== Glycyl-Valine ==

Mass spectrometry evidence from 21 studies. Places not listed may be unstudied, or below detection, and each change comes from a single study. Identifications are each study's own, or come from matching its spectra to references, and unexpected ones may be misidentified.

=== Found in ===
  feces (Homo sapiens) [3 studies]
  stool (Homo sapiens) [2 studies]
  A549 cells (Homo sapiens) [2 studies]
  blood serum (Homo sapiens) [2 studies]
  feces (Mus musculus) [2 studies]
  cultured cells (Eggerthella lenta) [1 study]
  cultured cells (Fusobacterium nucleatum) [1 study]
  liver (Homo sapiens) [1 study]
  intestinal lumen (Homo sapiens) [1 study]
  A549 cells (Homo sapiens with Rickettsia parkeri) [1 study]
  ileal contents (Mus musculus) [1 study]
  duodenum content (Mus musculus) [1 study]
  hippocampus (Mus musculus) [1 study]
  hypothalamus (Mus musculus) [1 study]
  medulla (Mus musculus) [1 study]
  midbrain (Mus musculus) [1 study]
  olfactory bulb (Mus musculus) [1 study]
  pons (Mus musculus) [1 study]
  thalamus (Mus musculus) [1 study]
  basal ganglia (Mus musculus) [1 study]
  cecal contents (Mus musculus) [1 study]
  cecal contents (Mus musculus with Eggerthella lenta) [1 study]
  large intestine contents (Mus musculus) [1 study]
  large intestine contents (Mus musculus with Eggerthella lenta) [1 study]
  small intestine contents (Mus musculus) [1 study]
  small intestine contents (Mus musculus with Eggerthella lenta) [1 study]
  blood serum (Mus musculus) [1 study]
  cultured cells (Pseudomonas aeruginosa) [1 study]
  feces (microbial community with Homo sapiens) [1 study]

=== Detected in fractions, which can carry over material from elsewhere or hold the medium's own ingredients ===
  cultured cells, culture medium (Staphylococcus aureus) [2 studies]

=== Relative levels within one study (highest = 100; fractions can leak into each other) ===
  Mus musculus: pons 100, hypothalamus 88, midbrain 75, cerebral cortex 62, down to hippocampus 31

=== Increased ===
  age 6 months vs birth [feces of infants and young children]: 1.7-fold (n=40)
  age 24 months vs birth [feces of infants and young children]: 2.5-fold (n=40)

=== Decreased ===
  48 h vs 6 h of growth in BHI-R medium [anaerobic liquid cultures of Eggerthella lenta (cells and medium)]: 1.7-fold (n=3)
  48 h vs 6 h of growth in CHG-R medium [anaerobic liquid cultures of Eggerthella lenta (cells and medium)]: 2-fold (n=3)
  48 h vs 6 h of growth in Mega-R medium [anaerobic liquid cultures of Eggerthella lenta (cells and medium)]: 2.5-fold (n=3)

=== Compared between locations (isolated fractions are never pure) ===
  olfactory bulb vs cerebral cortex [brain regions of 92-week-old wild-type C57BL/6N mice]: 2-fold lower (n=15)